## NPM2, Nucleoplasmin-2, Homo sapiens

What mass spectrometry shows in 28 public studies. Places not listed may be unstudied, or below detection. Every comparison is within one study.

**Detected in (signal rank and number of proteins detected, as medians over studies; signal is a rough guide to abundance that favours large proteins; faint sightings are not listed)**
• germinal vesicle oocytes — #57 of 6000 (1 study)
• 2-cell embryo — #62 of 6100 (1 study)
• medulla oblongata — #75 of 2900 (1 study)
• blastocyst — #140 of 5800 (1 study)
• high-grade glioma — #240 of 3500 (2 studies, 59 to 410)
• olfactory bulb — #930 of 2700 (1 study)
• adrenal gland — #2200 of 6300 (1 study)
• VL-17A cells — #2200 of 6100 (1 study)
• oocytes — #1300 of 1900 (1 study)
• thyroid gland — #2300 of 4100 (2 studies, 1800 to 2700)
• pancreatic islets — #3000 of 6900 (1 study)
• leukemic stem/progenitor cells — #3200 of 7800 (1 study)
• 22Rv1 cells — #2800 of 6000 (3 studies, 2100 to 3900)
• prostate tumor orthograft (Homo sapiens with Mus musculus) — #2000 of 3000 (1 study)
• HepG2 cells — #3700 of 7200 (5 studies, 2800 to 6500)
• LX-2 cells — #3900 of 7300 (2 studies, 3900 to 4000)
• RKO cells — #4600 of 7400 (1 study)
• MAST109 cells — #5300 of 8700 (1 study)
• prefrontal cortex — #5400 of 8500 (1 study)
• mobilized peripheral blood CD34+ cells — #5300 of 8300 (1 study)
• SW480 cells — #5900 of 8500 (1 study)

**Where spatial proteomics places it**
• nucleus — NCI-H727 cells

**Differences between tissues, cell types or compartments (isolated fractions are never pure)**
• islets vs exocrine tissue, non-pregnant, in Homo sapiens: 2.2× higher (n=6)
• PC3 vs 22RV1 cells, both vehicle controls in full medium, in Homo sapiens: quantified only in 22RV1 control (n=2)